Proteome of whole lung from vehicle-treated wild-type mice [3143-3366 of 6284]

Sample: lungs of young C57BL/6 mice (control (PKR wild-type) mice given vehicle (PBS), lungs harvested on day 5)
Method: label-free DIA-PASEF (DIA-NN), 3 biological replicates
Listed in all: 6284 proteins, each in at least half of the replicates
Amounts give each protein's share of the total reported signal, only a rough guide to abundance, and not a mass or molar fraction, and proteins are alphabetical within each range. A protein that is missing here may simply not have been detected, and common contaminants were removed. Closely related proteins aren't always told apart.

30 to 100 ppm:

| gene name | accession | name |
| --- | --- | --- |
| Abca1 | P41233 | Phospholipid-transporting ATPase ABCA1 |
| Abcc3 | B2RX12 | ATP-binding cassette sub-family C member 3 |
| Abcf3 | Q8K268 | ATP-binding cassette sub-family F member 3 |
| Abr | Q5SSL4 | Active breakpoint cluster region-related protein |
| Acot11 | Q8VHQ9 | Acyl-coenzyme A thioesterase 11 |
| Actr10 | Q9QZB7 | Actin-related protein 10 |
| Afm | O89020 | Afamin |
| Ahcyl1 | Q80SW1 | S-adenosylhomocysteine hydrolase-like protein 1 |
| Ahr | P30561 | Aryl hydrocarbon receptor |
| Aida | Q8C4Q6 | Axin interactor, dorsalization-associated protein |
| Akap9 | Q70FJ1 | A-kinase anchor protein 9 |
| Aldh16a1 | Q571I9 | Aldehyde dehydrogenase family 16 member A1 |
| Alg2 | Q9DBE8 | Alpha-1,3/1,6-mannosyltransferase ALG2 |
| Alox12 | P39655 | Polyunsaturated fatty acid lipoxygenase ALOX12 |
| Anapc5 | Q8BTZ4 | Anaphase-promoting complex subunit 5 |
| Angpt2 | O35608 | Angiopoietin-2 |
| Ankrd40 | Q5SUE8 | Ankyrin repeat domain-containing protein 40 |
| Aox1 | O54754 | Aldehyde oxidase 1 |
| Ap1g2 | O88512 | AP-1 complex subunit gamma-like 2 |
| Ap1s1 | P61967 | AP-1 complex subunit sigma-1A |
| Ap3s2 | Q8BSZ2 | AP-3 complex subunit sigma-2 |
| Arfgap1 | Q9EPJ9 | ADP-ribosylation factor GTPase-activating protein 1 |
| Arg2 | O08691 | Arginase-2, mitochondrial |
| Arrdc1 | Q99KN1 | Arrestin domain-containing protein 1 |
| Atp1a2 | Q6PIE5 | Sodium/potassium-transporting ATPase subunit alpha-2 |
| Atrx | Q61687 | Transcriptional regulator ATRX |
| Bccip | Q9CWI3 | BRCA2 and CDKN1A-interacting protein |
| Brd4 | Q9ESU6 | Bromodomain-containing protein 4 |
| Card19 | Q9D1I2 | Caspase recruitment domain-containing protein 19 |
| Cbx1 | P83917 | Chromobox protein homolog 1 |
| Cbx5 | Q61686 | Chromobox protein homolog 5 |
| Ccdc40 | Q8BI79 | Coiled-coil domain-containing protein 40 |
| Ccdc91 | Q9D8L5 | Coiled-coil domain-containing protein 91 |
| Ccdc93 | Q7TQK5 | Coiled-coil domain-containing protein 93 |
| Cd151 | O35566 | CD151 antigen |
| Cdc26 | Q99JP4 | Anaphase-promoting complex subunit CDC26 |
| Cdk7 | Q03147 | Cyclin-dependent kinase 7 |
| Cdr2l | A2A6T1 | Cerebellar degeneration-related protein 2-like |
| Cep250 | Q60952 | Centrosome-associated protein CEP250 |
| Cfap45 | Q9D9U9 | Cilia- and flagella-associated protein 45 |
| Chmp7 | Q8R1T1 | Charged multivesicular body protein 7 |
| Ciao1 | Q99KN2 | Probable cytosolic iron-sulfur protein assembly protein CIAO1 |
| Cic | Q924A2 | Protein capicua homolog |
| Clp1 | Q99LI9 | Polyribonucleotide 5'-hydroxyl-kinase Clp1 |
| Cnot2 | Q8C5L3 | CCR4-NOT transcription complex subunit 2 |
| Cobl | Q5NBX1 | Protein cordon-bleu |
| Commd1 | Q8K4M5 | COMM domain-containing protein 1 |
| Comt | O88587 | Catechol O-methyltransferase |
| Cpsf3 | Q9QXK7 | Cleavage and polyadenylation specificity factor subunit 3 |
| Crnkl1 | P63154 | Crooked neck-like protein 1 |
| Cul2 | Q9D4H8 | Cullin-2 |
| Cux1 | P53564 | Homeobox protein cut-like 1 |
| Dars2 | Q8BIP0 | Aspartate--tRNA ligase, mitochondrial |
| Dcun1d2 | Q8BZJ7 | DCN1-like protein 2 |
| Dennd4c | A6H8H2 | DENN domain-containing protein 4C |
| Dera | Q91YP3 | Deoxyribose-phosphate aldolase |
| Dffa | O54786 | DNA fragmentation factor subunit alpha |
| Dhrs11 | Q3U0B3 | Dehydrogenase/reductase SDR family member 11 |
| Diaph2 | O70566 | Protein diaphanous homolog 2 |
| Dnajc17 | Q91WT4 | DnaJ homolog subfamily C member 17 |
| Dnajc24 | Q91ZF0 | DnaJ homolog subfamily C member 24 |
| Dnajc5 | P60904 | DnaJ homolog subfamily C member 5 |
| Dok1 | P97465 | Docking protein 1 |
| Dpm3 | Q9D1Q4 | Dolichol-phosphate mannosyltransferase subunit 3 |
| Dpp9 | Q8BVG4 | Dipeptidyl peptidase 9 |
| Dst | Q91ZU6 | Dystonin |
| Dtx3l | Q3UIR3 | E3 ubiquitin-protein ligase DTX3L |
| Dysf | Q9ESD7 | Dysferlin |
| Eif2ak2 | Q03963 | Interferon-induced, double-stranded RNA-activated protein kinase |
| Eml3 | Q8VC03 | Echinoderm microtubule-associated protein-like 3 |
| Ephb4 | P54761 | Ephrin type-B receptor 4 |
| Faah | O08914 | Fatty-acid amide hydrolase 1 |
| Fam221a | Q8C790 | Protein FAM221A |
| Fam50a | Q9WV03 | Protein FAM50A |
| Fgd5 | Q80UZ0 | FYVE, RhoGEF and PH domain-containing protein 5 |
| Fgfr1op2 | Q9CRA9 | FGFR1 oncogene partner 2 homolog |
| Fmo5 | P97872 | Flavin-containing monooxygenase 5 |
| Gcc2 | Q8CHG3 | GRIP and coiled-coil domain-containing protein 2 |
| Gid8 | Q9D7M1 | Glucose-induced degradation protein 8 homolog |
| Gipc3 | Q8R5M0 | PDZ domain-containing protein GIPC3 |
| Gmpr2 | Q99L27 | GMP reductase 2 |
| Golga3 | P55937 | Golgin subfamily A member 3 |
| Gpx2 | Q9JHC0 | Glutathione peroxidase 2 |
| Grb7 | Q03160 | Growth factor receptor-bound protein 7 |
| Gstt2 | Q61133 | Glutathione S-transferase theta-2 |
| H2-Eb1 | P04230 | H-2 class II histocompatibility antigen, E-B beta chain |
| Hagh | Q99KB8 | Hydroxyacylglutathione hydrolase, mitochondrial |
| Hdac7 | Q8C2B3 | Histone deacetylase 7 |
| Hmg20a | Q9DC33 | High mobility group protein 20A |
| Hmgn5 | Q9JL35 | High mobility group nucleosome-binding domain-containing protein 5 |
| Hmox1 | P14901 | Heme oxygenase 1 |
| Hnrnpdl | Q9Z130 | Heterogeneous nuclear ribonucleoprotein D-like |
| Htra1 | Q9R118 | Serine protease HTRA1 |
| Hypk | Q9CR41 | Huntingtin-interacting protein K |
| Igf2bp2 | Q5SF07 | Insulin-like growth factor 2 mRNA-binding protein 2 |
| Igkc | P01837 | Immunoglobulin kappa constant |
| Igkv1-133 | A0A0B4J1H7 | Immunoglobulin kappa variable 1-135 |
| Igkv12-44 | A0A140T8M2 | Immunoglobulin kappa variable 12-44 |
| Ipo7 | Q9EPL8 | Importin-7 |
| Isoc2a | P85094 | Isochorismatase domain-containing protein 2A |
| Itgb5 | O70309 | Integrin beta-5 |
| Itih2 | Q61703 | Inter-alpha-trypsin inhibitor heavy chain H2 |
| Iyd | Q9DCX8 | Iodotyrosine deiodinase 1 |
| Jak1 | P52332 | Tyrosine-protein kinase JAK1 |
| Keap1 | Q9Z2X8 | Kelch-like ECH-associated protein 1 |
| Khdrbs3 | Q9R226 | KH domain-containing, RNA-binding, signal transduction-associated protein 3 |
| Lrp4 | Q8VI56 | Low-density lipoprotein receptor-related protein 4 |
| Lyrm4 | Q8K215 | LYR motif-containing protein 4 |
| Mapk12 | O08911 | Mitogen-activated protein kinase 12 |
| Mapkapk3 | Q3UMW7 | MAP kinase-activated protein kinase 3 |
| Max | P28574 | Protein max |
| Mecp2 | Q9Z2D6 | Methyl-CpG-binding protein 2 |
| Mon2 | Q80TL7 | Protein MON2 homolog |
| Mpo | P11247 | Myeloperoxidase |
| Mrpl19 | Q9D338 | Large ribosomal subunit protein bL19m |
| Mrps23 | Q8VE22 | Small ribosomal subunit protein mS23 |
| Msrb2 | Q78J03 | Methionine-R-sulfoxide reductase B2, mitochondrial |
| Mtatp8 | P03930 | ATP synthase F(0) complex subunit 8 |
| Mtm1 | Q9Z2C5 | Myotubularin |
| Mtmr1 | Q9Z2C4 | Phosphatidylinositol-3-phosphate phosphatase MTMR1 |
| Mybpc3 | O70468 | Myosin-binding protein C, cardiac-type |
| N4bp3 | Q8C7U1 | NEDD4-binding protein 3 |
| Ncln | Q8VCM8 | BOS complex subunit NCLN |
| Ndufb6 | Q3UIU2 | NADH dehydrogenase [ubiquinone] 1 beta subcomplex subunit 6 |
| Necap2 | Q9D1J1 | Adaptin ear-binding coat-associated protein 2 |
| Nenf | Q9CQ45 | Neudesin |
| Nhlrc3 | Q8CCH2 | NHL repeat-containing protein 3 |
| Nme3 | Q9WV85 | Nucleoside diphosphate kinase 3 |
| Npc1 | O35604 | NPC intracellular cholesterol transporter 1 |
| Nppa | P05125 | Natriuretic peptides A |
| Nt5c2 | Q3V1L4 | Cytosolic purine 5'-nucleotidase |
| Nt5dc1 | Q8C5P5 | 5'-nucleotidase domain-containing protein 1 |
| Nudcd1 | Q6PIP5 | NudC domain-containing protein 1 |
| Nudt4 | Q8R2U6 | Diphosphoinositol polyphosphate phosphohydrolase 2 |
| Nudt9 | Q8BVU5 | ADP-ribose pyrophosphatase, mitochondrial |
| Numbl | O08919 | Numb-like protein |
| Nup107 | Q8BH74 | Nuclear pore complex protein Nup107 |
| Nup153 | E9Q3G8 | Nuclear pore complex protein Nup153 |
| Pard3b | Q9CSB4 | Partitioning defective 3 homolog B |
| Pbrm1 | Q8BSQ9 | Protein polybromo-1 |
| Pcyox1 | Q9CQF9 | Prenylcysteine oxidase 1 |
| Pde6d | O55057 | Retinal rod rhodopsin-sensitive cGMP 3',5'-cyclic phosphodiesterase subunit delta |
| Pdia2 | D3Z6P0 | Protein disulfide-isomerase A2 |
| Pfdn2 | O70591 | Prefoldin subunit 2 |
| Pfn2 | Q9JJV2 | Profilin-2 |
| Pih1d1 | Q9CQJ2 | PIH1 domain-containing protein 1 |
| Pik3ap1 | Q9EQ32 | Phosphoinositide 3-kinase adapter protein 1 |
| Plekhf2 | Q91WB4 | Pleckstrin homology domain-containing family F member 2 |
| Plod1 | Q9R0E2 | Procollagen-lysine,2-oxoglutarate 5-dioxygenase 1 |
| Plxna1 | P70206 | Plexin-A1 |
| Ppp2r5d | Q7TNL5 | Serine/threonine-protein phosphatase 2A 56 kDa regulatory subunit |
| Prkab1 | Q9R078 | 5'-AMP-activated protein kinase subunit beta-1 |
| Prkar2b | P31324 | cAMP-dependent protein kinase type II-beta regulatory subunit |
| Prkcz | Q02956 | Protein kinase C zeta type |
| Prss34 | Q80UR4 | Mast cell protease-11 |
| Psmf1 | Q8BHL8 | Proteasome inhibitor PI31 subunit |
| Pycard | Q9EPB4 | Apoptosis-associated speck-like protein containing a CARD |
| Rab11fip5 | Q8R361 | Rab11 family-interacting protein 5 |
| Ranbp3 | Q9CT10 | Ran-binding protein 3 |
| Raph1 | F2Z3U3 | Ras association (RalGDS/AF-6) and pleckstrin homology domains 1 |
| Rbm6 | S4R1W5 | RNA binding motif protein 6 |
| Rbmxl1 | Q91VM5 | RNA binding motif protein, X-linked-like-1 |
| Rin3 | P59729 | Ras and Rab interactor 3 |
| Riox2 | Q8CD15 | Ribosomal oxygenase 2 |
| Ripk1 | Q60855 | Receptor-interacting serine/threonine-protein kinase 1 |
| Rmdn3 | Q3UJU9 | Regulator of microtubule dynamics protein 3 |
| Rnf214 | Q8BFU3 | RING finger protein 214 |
| Rnmt | Q9D0L8 | mRNA cap guanine-N(7) methyltransferase |
| Rpl18a | P62717 | Large ribosomal subunit protein eL20 |
| Rpl23a | P62751 | Large ribosomal subunit protein uL23 |
| Rras2 | P62071 | Ras-related protein R-Ras2 |
| Rsph4a | Q8BYM7 | Radial spoke head protein 4 homolog A |
| Rtn4ip1 | Q924D0 | NAD(P)H oxidoreductase RTN4IP1, mitochondrial |
| Samd9l | Q69Z37 | Sterile alpha motif domain-containing protein 9-like |
| Sardh | Q99LB7 | Sarcosine dehydrogenase, mitochondrial |
| Sbno1 | Q689Z5 | Protein strawberry notch homolog 1 |
| Scpep1 | Q920A5 | Retinoid-inducible serine carboxypeptidase |
| Sdcbp | O08992 | Syntenin-1 |
| Sec24d | Q6NXL1 | Sec24 related gene family, member D (S. cerevisiae) |
| Secisbp2l | Q6A098 | Selenocysteine insertion sequence-binding protein 2-like |
| Sema3a | O08665 | Semaphorin-3A |
| Sema3c | Q62181 | Semaphorin-3C |
| Serpind1 | P49182 | Heparin cofactor 2 |
| Serpinf1 | P97298 | Pigment epithelium-derived factor |
| Sh3kbp1 | Q8R550 | SH3 domain-containing kinase-binding protein 1 |
| Sh3rf1 | Q69ZI1 | E3 ubiquitin-protein ligase SH3RF1 |
| Slain2 | Q8CI08 | SLAIN motif-containing protein 2 |
| Snf8 | Q9CZ28 | Vacuolar-sorting protein SNF8 |
| Sorl1 | O88307 | Sortilin-related receptor |
| Spcs2 | Q9CYN2 | Signal peptidase complex subunit 2 |
| Srbd1 | Q497V5 | S1 RNA-binding domain-containing protein 1 |
| Stx4 | P70452 | Syntaxin-4 |
| Stx6 | Q9JKK1 | Syntaxin-6 |
| Stxbp6 | Q8R3T5 | Syntaxin-binding protein 6 |
| Syne2 | Q6ZWQ0 | Nesprin-2 |
| Tecpr1 | Q80VP0 | Tectonin beta-propeller repeat-containing protein 1 |
| Thada | A8C756 | tRNA (32-2'-O)-methyltransferase regulator THADA |
| Thoc1 | Q8R3N6 | THO complex subunit 1 |
| Tmem106b | Q80X71 | Transmembrane protein 106B |
| Tmem63a | Q91YT8 | Mechanosensitive cation channel TMEM63A |
| Tnik | P83510 | Traf2 and NCK-interacting protein kinase |
| Trim47 | Q8C0E3 | E3 ubiquitin-protein ligase TRIM47 |
| Ttc7a | Q8BGB2 | Tetratricopeptide repeat protein 7A |
| Tubgcp2 | Q921G8 | Gamma-tubulin complex component 2 |
| Txn2 | P97493 | Thioredoxin, mitochondrial |
| U2af1 | Q9D883 | Splicing factor U2AF 35 kDa subunit |
| Uba5 | Q8VE47 | Ubiquitin-like modifier-activating enzyme 5 |
| Ube2h | P62257 | Ubiquitin-conjugating enzyme E2 H |
| Ubr3 | Q5U430 | E3 ubiquitin-protein ligase UBR3 |
| Ubxn2b | Q0KL01 | UBX domain-containing protein 2B |
| Uckl1 | Q91YL3 | Uridine-cytidine kinase-like 1 |
| Ufsp2 | Q99K23 | Ufm1-specific protease 2 |
| Umps | P13439 | Uridine 5'-monophosphate synthase |
| Unc45a | Q99KD5 | Protein unc-45 homolog A |
| Urah | Q9CRB3 | 5-hydroxyisourate hydrolase |
| Usp19 | Q3UJD6 | Ubiquitin carboxyl-terminal hydrolase 19 |
| Vps4a | Q8VEJ9 | Vacuolar protein sorting-associated protein 4A |
| Vps52 | Q8C754 | Vacuolar protein sorting-associated protein 52 homolog |
| Wdr81 | Q5ND34 | WD repeat-containing protein 81 |
| Xab2 | Q9DCD2 | Pre-mRNA-splicing factor SYF1 |
| Xpnpep2 | B1AVD1 | Xaa-Pro aminopeptidase 2 |
| Xpo7 | Q9EPK7 | Exportin-7 |
| Yipf6 | Q8BR70 | Protein YIPF6 |
| Zc3h4 | Q6ZPZ3 | Zinc finger CCCH domain-containing protein 4 |